== Rtn1 (Reticulon-1) in Rattus norvegicus ==

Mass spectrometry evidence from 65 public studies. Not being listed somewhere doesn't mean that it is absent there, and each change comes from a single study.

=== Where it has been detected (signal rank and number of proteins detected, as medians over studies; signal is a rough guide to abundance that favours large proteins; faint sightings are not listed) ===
medial amygdala	rank 98 of 4500 (1 study)
neocortex	rank 120 of 3300 (1 study)
hippocampus	rank 190 of 4200 (10 studies, middle half 160 to 340)
cerebellum molecular layer	rank 250 of 5100 (1 study)
nucleus accumbens	rank 270 of 5900 (2 studies, 180 to 350)
cortical neurons	rank 250 of 3300 (2 studies, 200 to 300)
cerebellar white matter	rank 310 of 4900 (1 study)
lateral septum	rank 300 of 3800 (1 study)
brain	rank 310 of 3200 (9 studies, middle half 210 to 480)
spinal cord	rank 450 of 5500 (4 studies, 150 to 1800)
frontal cortex	rank 470 of 5800 (2 studies, 420 to 520)
oligodendrocyte precursor cells	rank 450 of 3400 (1 study)
trigeminal ganglion	rank 550 of 4800 (1 study)
spinal dorsal horn	rank 330 of 1700 (1 study)
medial prefrontal cortex	rank 560 of 4500 (1 study)
neurointermediate lobe of pituitary	rank 800 of 7400 (2 studies, 350 to 1300)
retina	rank 250 of 690 (1 study)
spermatids	rank 690 of 4200 (1 study)
spermatocytes	rank 770 of 4300 (1 study)
cerebral cortex	rank 740 of 3900 (1 study)
R28 cells	rank 950 of 4200 (1 study)
Sertoli cells	rank 1100 of 4400 (1 study)
spleen	rank 1000 of 2600 (1 study)
ependymal cells	rank 720 of 1100 (1 study)
INS-1 832/13 cells	rank 1300 of 3200 (1 study)
heart left ventricle	rank 1400 of 3100 (2 studies, 1200 to 1500)
visual cortex	rank 1100 of 1900 (1 study)
cultured neuronal cells	rank 2200 of 6300 (1 study)
left ventricle	rank 2200 of 5400 (1 study)
right atrium	rank 2500 of 5700 (1 study)
right ventricle	rank 2500 of 5300 (1 study)
PC12 cells	rank 2100 of 3600 (1 study)
heart	rank 2800 of 6400 (3 studies, 2800 to 4100)
left atrium	rank 2800 of 5600 (1 study)
INS-1E cells	rank 4300 of 10000 (1 study)
testis	rank 2900 of 4200 (2 studies, 1900 to 3900)

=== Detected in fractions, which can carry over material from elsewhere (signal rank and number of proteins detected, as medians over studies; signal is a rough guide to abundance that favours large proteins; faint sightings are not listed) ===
cultured neurons, membranes	rank 140 of 2300 (1 study)
striatum, membranes	rank 160 of 2400 (1 study)
brain, synaptic vesicles	rank 170 of 2300 (2 studies, 92 to 260)
frontal cortex, synaptosomes	rank 340 of 6700 (1 study)
hippocampus, synaptosomes	rank 220 of 2100 (1 study)
prefrontal cortex, synaptosomes	rank 220 of 1800 (1 study)
hippocampus, synaptoneurosomes	rank 460 of 3800 (1 study)
INS-1E cells, membranes	rank 2100 of 9300 (1 study)

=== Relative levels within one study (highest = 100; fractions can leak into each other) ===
brain 100, spleen 13, testis 4
microvascular fragment spheroids 100, angiotumoroids 19
fractions of INS-1E cells: membranes 100, whole 34, nucleus 12, cytoplasm 8

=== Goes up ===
Tbx18 transduction vs GFP transduction, in neonatal rat ventricular myocytes in culture: 1.5-fold (n=5)
ATG5 knockout vs wild type, in rat PC12 cells (total cell lysate): 6-fold (n=3)

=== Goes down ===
angiotumoroid (tumor cells plus microvascular fragments) vs microvascular fragment spheroid, in angiotumoroids of primary rat breast tumor cells co-cultured with adipose-derived microvascular fragments in low-attachment culture vs spheroids of rat adipose-derived microvascular fragments grown in low-attachment culture: 4.9-fold (n=4)
bronchopulmonary dysplasia model with vehicle vs sham, in lungs of neonatal rats: quantified only in Sham (n=6)

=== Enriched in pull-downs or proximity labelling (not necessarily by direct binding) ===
UV crosslinking vs no UV, after pacSph labelling, in streptavidin pull-downs of pacSph-labelled sphingolipid-protein complexes from Sgpl1-knockout rat Ins1E cells: 8.9-fold (n=4, technical repeats)

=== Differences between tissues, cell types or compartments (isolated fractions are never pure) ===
synaptic vesicle fraction vs synaptosome fraction, in Rattus norvegicus brain: 1.9-fold lower (n=3)
brain vs liver, in Rattus norvegicus: quantified only in brain (n=3)
cytoplasm vs total lysate, in Rattus norvegicus INS-1E cells: 6.6-fold lower (n=3)
membrane fraction vs total lysate, in Rattus norvegicus INS-1E cells: 2.4-fold higher (n=3)
nucleus vs total lysate, in Rattus norvegicus INS-1E cells: 3-fold lower (n=3)
left atrium vs left ventricle, in heart tissue of rats: 1.7-fold lower (n=3)